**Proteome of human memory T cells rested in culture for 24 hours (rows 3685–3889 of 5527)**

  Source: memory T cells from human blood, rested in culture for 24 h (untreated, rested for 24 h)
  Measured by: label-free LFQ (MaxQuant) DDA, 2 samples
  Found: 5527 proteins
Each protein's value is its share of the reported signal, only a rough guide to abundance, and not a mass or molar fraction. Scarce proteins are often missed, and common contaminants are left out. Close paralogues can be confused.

  Transmembrane protein C16orf54 (C16orf54): 7.5 ppm
  Regulator of nonsense transcripts 3B (UPF3B): 7.5 ppm
  Oxidation resistance protein 1 (OXR1): 7.5 ppm
  Probable RNA-binding protein 19 (RBM19): 7.5 ppm
  Arylsulfatase A (ARSA): 7.5 ppm
  KAT8 regulatory NSL complex subunit 1 (KANSL1): 7.5 ppm
  Serine/Arginine-related protein 53 (RSRC1): 7.5 ppm
  Deubiquitinase OTUD6B (OTUD6B): 7.5 ppm
  Nuclear factor of activated T-cells, cytoplasmic 3 (NFATC3): 7.5 ppm
  Arf-GAP domain and FG repeat-containing protein 2 (AGFG2): 7.5 ppm
  High mobility group protein B3 (HMGB3): 7.4 ppm
  MAP kinase-activated protein kinase 3 (MAPKAPK3): 7.4 ppm
  Mitogen-activated protein kinase 9 (MAPK9): 7.4 ppm
  Ubiquitin carboxyl-terminal hydrolase 11 (USP11): 7.4 ppm
  Ral GTPase-activating protein subunit beta (RALGAPB): 7.4 ppm
  Tubulin alpha-1C chain (TUBA1C): 7.4 ppm
  Uncharacterized protein C11orf98 (C11orf98): 7.4 ppm
  Signaling lymphocytic activation molecule (SLAMF1): 7.3 ppm
  NADH dehydrogenase [ubiquinone] 1 beta subcomplex subunit 2, mitochondrial (NDUFB2): 7.3 ppm
  Acetyl-coenzyme A synthetase, cytoplasmic (ACSS2): 7.3 ppm
  3-mercaptopyruvate sulfurtransferase (MPST): 7.3 ppm
  Large ribosomal subunit protein mL64 (GADD45GIP1): 7.3 ppm
  Ubiquitin-conjugating enzyme E2 R2 (UBE2R2): 7.3 ppm
  CCR4-NOT transcription complex subunit 11 (CNOT11): 7.3 ppm
  Arrestin-C (ARR3): 7.3 ppm
  Mitochondrial import inner membrane translocase subunit TIM14 (DNAJC19): 7.2 ppm
  Enoyl-CoA hydratase domain-containing protein 2, mitochondrial (ECHDC2): 7.2 ppm
  Lethal(2) giant larvae protein homolog 1 (LLGL1): 7.2 ppm
  COMM domain-containing protein 7 (COMMD7): 7.2 ppm
  Immunoglobulin lambda variable 3-21 (IGLV3-21): 7.2 ppm, seen in 1 of 2
  Mitogen-activated protein kinase kinase kinase 7 (MAP3K7): 7.2 ppm
  Membrane-associated phosphatidylinositol transfer protein 2 (PITPNM2): 7.2 ppm
  Unconventional myosin-Ia (MYO1A): 7.2 ppm
  18S rRNA (guanine-N(7))-methyltransferase (BUD23): 7.2 ppm
  40S ribosomal protein S15a (H3BN98): 7.2 ppm
  Secretory carrier-associated membrane protein 1 (SCAMP1): 7.2 ppm
  Sentrin-specific protease 3 (SENP3): 7.2 ppm
  Histone deacetylase complex subunit SAP30L (SAP30L): 7.2 ppm
  Receptor-type tyrosine-protein phosphatase epsilon (PTPRE): 7.2 ppm
  Regulatory-associated protein of mTOR (RPTOR): 7.2 ppm
  m-AAA protease-interacting protein 1, mitochondrial (MAIP1): 7.2 ppm
  Thiamine pyrophosphokinase 1 (TPK1): 7.2 ppm
  Serine/threonine-protein kinase 38-like (STK38L): 7.2 ppm
  Surfeit locus protein 6 (SURF6): 7.1 ppm
  Nucleolar protein 10 (NOL10): 7.1 ppm
  Dihydroorotate dehydrogenase (quinone), mitochondrial (DHODH): 7.1 ppm
  Coiled-coil domain-containing protein 91 (CCDC91): 7.1 ppm
  Small COPII coat GTPase SAR1B (SAR1B): 7.1 ppm
  tRNA (guanine(26)-N(2))-dimethyltransferase (TRMT1): 7.1 ppm
  Structural maintenance of chromosomes protein 6 (SMC6): 7.1 ppm
  Type 1 phosphatidylinositol 4,5-bisphosphate 4-phosphatase (PIP4P1): 7.1 ppm
  Consortin (CNST): 7.1 ppm
  NudC domain-containing protein 3 (NUDCD3): 7.1 ppm
  Ribosyldihydronicotinamide dehydrogenase [quinone] (NQO2): 7.1 ppm
  Nicotinamide/nicotinic acid mononucleotide adenylyltransferase 1 (NMNAT1): 7.1 ppm
  Nucleoside diphosphate kinase homolog 7 (NME7): 7.1 ppm
  Sorting nexin-17 (SNX17): 7.1 ppm
  Upstream stimulatory factor 1 (USF1): 7.1 ppm
  Sentrin-specific protease 7 (SENP7): 7.1 ppm
  Kinetochore-associated protein NSL1 homolog (NSL1): 7.1 ppm
  tRNA selenocysteine 1-associated protein 1 (TRNAU1AP): 7.1 ppm
  FAST kinase domain-containing protein 4 (TBRG4): 7.1 ppm
  Retinoblastoma-like protein 2 (RBL2): 7 ppm
  GDP-D-glucose phosphorylase 1 (GDPGP1): 7 ppm
  Trafficking protein particle complex subunit 5 (TRAPPC5): 7 ppm
  RNA-binding protein 28 (RBM28): 7 ppm
  Zinc finger MYND-type containing 8 (ZMYND8): 7 ppm
  L-2-hydroxyglutarate dehydrogenase, mitochondrial (L2HGDH): 7 ppm
  Rho-associated protein kinase 2 (ROCK2): 7 ppm
  General transcription factor IIE subunit 1 (GTF2E1): 7 ppm
  DNA-directed RNA polymerase I subunit RPA1 (POLR1A): 7 ppm
  Store-operated calcium entry-associated regulatory factor (SARAF): 7 ppm
  GSK3B-interacting protein (GSKIP): 7 ppm
  E3 ubiquitin-protein ligase listerin (LTN1): 7 ppm
  Sphingosine-1-phosphate lyase 1 (SGPL1): 7 ppm
  Trafficking protein particle complex subunit 12 (TRAPPC12): 7 ppm
  Deoxynucleotidyltransferase terminal-interacting protein 1 (DNTTIP1): 7 ppm
  Transcription factor Sp4 (SP4): 7 ppm
  BRCA1-A complex subunit Abraxas 1 (ABRAXAS1): 7 ppm
  V-type proton ATPase subunit d 1 (ATP6V0D1): 7 ppm
  Toll-interacting protein (TOLLIP): 7 ppm
  Myosin-10 (MYH10): 7 ppm
  Polyamine-modulated factor 1 (PMF1): 7 ppm
  Interferon regulatory factor 9 (IRF9): 7 ppm
  Ubiquitin-related modifier 1 (URM1): 7 ppm
  Cyclin-T1 (CCNT1): 6.9 ppm
  Histone-lysine N-methyltransferase 2D (KMT2D): 6.9 ppm
  Sec1 family domain-containing protein 2 (SCFD2): 6.9 ppm
  Inter-alpha-trypsin inhibitor heavy chain H1 (ITIH1): 6.9 ppm
  TBC1 domain family member 9B (TBC1D9B): 6.9 ppm
  ATP-dependent RNA helicase DDX51 (DDX51): 6.9 ppm
  Mitogen-activated protein kinase kinase kinase 2 (MAP3K2): 6.9 ppm
  Diphosphoinositol polyphosphate phosphohydrolase 2 (NUDT4/NUDT11/NUDT10): 6.9 ppm
  Golgi SNAP receptor complex member 1 (GOSR1): 6.8 ppm
  RING-box protein 2 (RNF7): 6.8 ppm
  Heat shock protein beta-1 (HSPB1): 6.8 ppm
  Chromobox protein homolog 7 (CBX7): 6.8 ppm, seen in 1 of 2
  Histone-lysine N-methyltransferase SETMAR (SETMAR): 6.8 ppm
  Potassium channel tetramerization domain containing 5 (KCTD5): 6.8 ppm
  PHD finger protein 11 (PHF11): 6.8 ppm, seen in 1 of 2
  3-keto-steroid reductase/17-beta-hydroxysteroid dehydrogenase 7 (HSD17B7): 6.8 ppm
  Probable gluconokinase (IDNK): 6.8 ppm
  Coiled-coil-helix-coiled-coil-helix domain-containing protein 7 (CHCHD7): 6.8 ppm
  Pyridoxal-dependent decarboxylase domain-containing protein 1 (PDXDC1): 6.8 ppm
  Sterol O-acyltransferase 1 (SOAT1): 6.8 ppm
  ER membrane protein complex subunit 5 (MMGT1): 6.8 ppm
  RNA-binding motif, single-stranded-interacting protein 1 (RBMS1): 6.8 ppm
  Kinesin light chain 4 (KLC4): 6.7 ppm
  Zinc finger protein 24 (ZNF24): 6.7 ppm
  EH domain-binding protein 1-like protein 1 (EHBP1L1): 6.7 ppm
  Trimethyllysine dioxygenase, mitochondrial (TMLHE): 6.7 ppm
  Myc-associated zinc finger protein (MAZ): 6.7 ppm
  Mitochondrial inner membrane protein OXA1L (OXA1L): 6.7 ppm
  POU domain, class 2, transcription factor 1 (POU2F1): 6.7 ppm
  Serine palmitoyltransferase 1 (SPTLC1): 6.7 ppm
  Trafficking protein particle complex subunit 2 (TRAPPC2/TRAPPC2B): 6.7 ppm
  Mitogen-activated protein kinase kinase kinase 3 (MAP3K3): 6.7 ppm, seen in 1 of 2
  Vacuolar protein sorting-associated protein 37B (VPS37B): 6.7 ppm
  Mitochondrial inner membrane m-AAA protease component paraplegin (SPG7): 6.6 ppm
  Inhibitor of growth protein 5 (ING5): 6.6 ppm
  Zinc finger protein 148 (ZNF148): 6.6 ppm
  Thyroid receptor-interacting protein 11 (TRIP11): 6.6 ppm
  Zinc finger protein 3 (ZNF3): 6.6 ppm, seen in 1 of 2
  Receptor-type tyrosine-protein phosphatase eta (PTPRJ): 6.6 ppm
  Iron-sulfur cluster transfer protein NUBPL (NUBPL): 6.6 ppm, seen in 1 of 2
  Synaptogyrin-2 (SYNGR2): 6.6 ppm
  Exportin-6 (XPO6): 6.6 ppm
  mRNA-decapping enzyme 1B (DCP1B): 6.6 ppm
  NEDD4-binding protein 2-like 2 (N4BP2L2): 6.6 ppm
  Patatin-like phospholipase domain-containing protein 6 (PNPLA6): 6.6 ppm
  Tropomyosin alpha-1 chain (TPM1): 6.6 ppm
  Zinc fingers and homeoboxes protein 2 (ZHX2): 6.6 ppm
  E3 ubiquitin-protein ligase KCMF1 (KCMF1): 6.6 ppm
  Guanine nucleotide-binding protein G(o) subunit alpha (GNAO1): 6.5 ppm
  LIM domain only protein 7 (LMO7): 6.5 ppm
  E3 ubiquitin-protein ligase Hakai (CBLL1): 6.5 ppm
  WIZ zinc finger (WIZ): 6.5 ppm
  Deoxycytidylate deaminase (DCTD): 6.5 ppm
  Tubulin-specific chaperone C (TBCC): 6.5 ppm
  Histone-lysine N-methyltransferase 2A (KMT2A): 6.5 ppm
  Protein Hook homolog 1 (HOOK1): 6.5 ppm
  RNA-binding protein 34 (RBM34): 6.5 ppm
  Glutathione S-transferase theta-1 (GSTT1): 6.5 ppm
  Transcription regulator protein BACH2 (BACH2): 6.5 ppm
  T cell receptor alpha chain constant (TRAC): 6.5 ppm, seen in 1 of 2
  Zinc finger and BTB domain-containing protein 7A (ZBTB7A): 6.5 ppm
  EPM2A-interacting protein 1 (EPM2AIP1): 6.5 ppm
  Neurochondrin (NCDN): 6.4 ppm
  Zinc finger X-chromosomal protein (ZFX): 6.4 ppm
  tRNA-dihydrouridine(47) synthase [NAD(P)(+)]-like (DUS3L): 6.4 ppm
  5-taurinomethyluridine-[tRNA] synthase subunit GTPB3, mitochondrial (GTPBP3): 6.4 ppm
  DnaJ homolog subfamily B member 2 (DNAJB2): 6.4 ppm
  Transmembrane protein 70, mitochondrial (TMEM70): 6.4 ppm
  Cation-independent mannose-6-phosphate receptor (IGF2R): 6.4 ppm
  Mitochondrial outer membrane protein SLC25A46 (SLC25A46): 6.4 ppm
  Aprataxin (APTX): 6.4 ppm
  Immunoglobulin superfamily member 8 (IGSF8): 6.4 ppm
  Cip1-interacting zinc finger protein (CIZ1): 6.3 ppm
  E3 ubiquitin-protein ligase RNF220 (RNF220): 6.3 ppm
  Enoyl-[acyl-carrier-protein] reductase, mitochondrial (MECR): 6.3 ppm
  Putative RNA-binding protein Luc7-like 1 (LUC7L): 6.3 ppm
  Lumican (LUM): 6.3 ppm
  RING1 and YY1-binding protein (RYBP): 6.3 ppm
  Cytosolic acyl coenzyme A thioester hydrolase (ACOT7): 6.3 ppm
  Derlin-1 (DERL1): 6.3 ppm
  DNA mismatch repair protein Mlh1 (MLH1): 6.3 ppm
  Tryptophan--tRNA ligase, mitochondrial (WARS2): 6.3 ppm
  tRNA-dihydrouridine(16/17) synthase [NAD(P)(+)]-like (DUS1L): 6.3 ppm
  Neurofilament light polypeptide (NEFL): 6.3 ppm
  Protection of telomeres protein 1 (POT1): 6.3 ppm
  DNA-directed RNA polymerase I subunit RPA2 (POLR1B): 6.2 ppm
  Ubiquitin conjugation factor E4 A (UBE4A): 6.2 ppm
  AF4/FMR2 family member 4 (AFF4): 6.2 ppm
  Origin recognition complex subunit 5 (ORC5): 6.2 ppm
  Telomere-associated protein RIF1 (RIF1): 6.2 ppm
  Regulator of G-protein signaling 19 (RGS19): 6.2 ppm
  Large ribosomal subunit protein mL53 (MRPL53): 6.2 ppm
  Large ribosomal subunit protein bL33m (MRPL33): 6.2 ppm
  Histone-lysine N-methyltransferase EZH1 (EZH1): 6.2 ppm
  [Pyruvate dehydrogenase (acetyl-transferring)] kinase isozyme 2, mitochondrial (PDK2): 6.2 ppm
  Kelch-like protein 22 (KLHL22): 6.2 ppm
  Large ribosomal subunit protein uL16m (MRPL16): 6.2 ppm
  Endoribonuclease ZC3H12A (ZC3H12A): 6.2 ppm
  RNA-binding protein PNO1 (PNO1): 6.2 ppm
  Histone-lysine N-methyltransferase EHMT1 (EHMT1): 6.2 ppm
  Rab9 effector protein with kelch motifs (RABEPK): 6.2 ppm
  Mediator of RNA polymerase II transcription subunit 14 (MED14): 6.1 ppm
  Phosphatidylserine lipase ABHD16A (ABHD16A): 6.1 ppm
  Lysosomal alpha-mannosidase (MAN2B1): 6.1 ppm
  Translation machinery-associated protein 7 (TMA7/TMA7B): 6.1 ppm
  Adenosine deaminase 2 (ADA2): 6.1 ppm
  Thioredoxin domain-containing protein 9 (TXNDC9): 6.1 ppm
  GTPase IMAP family member 2 (GIMAP2): 6.1 ppm
  Translocating chain-associated membrane protein 1 (TRAM1): 6.1 ppm
  Integrin alpha-5 (ITGA5): 6.1 ppm
  2-aminoethanethiol dioxygenase (ADO): 6.1 ppm
  DNA polymerase delta catalytic subunit (POLD1): 6.1 ppm
  Uncharacterized protein C1orf50 (C1orf50): 6.1 ppm
  Tight junction-associated protein 1 (TJAP1): 6.1 ppm
  Serine/threonine-protein phosphatase 2A 65 kDa regulatory subunit A beta isoform (PPP2R1B): 6 ppm
  Large ribosomal subunit protein bL32m (MRPL32): 6 ppm
  Plakophilin-1 (PKP1): 6 ppm, seen in 1 of 2
  Phosphorylase b kinase regulatory subunit beta (PHKB): 6 ppm
  Pyrroline-5-carboxylate reductase 3 (PYCR3): 6 ppm
  N-alpha-acetyltransferase 25, NatB auxiliary subunit (NAA25): 6 ppm